**Staphylococcus aureus SAUSA300_2400 Glutamyl-aminopeptidase [A0A0H2XFP6]**

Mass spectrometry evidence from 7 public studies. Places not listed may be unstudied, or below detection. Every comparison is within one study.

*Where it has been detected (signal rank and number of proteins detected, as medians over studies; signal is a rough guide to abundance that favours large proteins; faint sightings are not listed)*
cultured cells	no. 580 of 1400 (7 studies, 440 to 680)

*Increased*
6 µM L15 (5 h) vs DMSO [Staphylococcus aureus USA300 Lac (JE2) cells]: 2.1× (n=4)
16 h vs 3 h of growth [cells of Staphylococcus aureus USA300 LAC grown in TSB]: 1.9× (n=4)
growth on bovine serum vs growth on BHI [Staphylococcus aureus JE2 (MRSA) cultures grown on agar]: 2.8× (n=5)

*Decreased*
growth in milk vs growth on BHI [Staphylococcus aureus JE2 (MRSA) cultures grown on agar]: 21× (n=5)
growth in milk vs growth on bovine serum [Staphylococcus aureus JE2 (MRSA) cultures grown on agar]: 55× (n=5)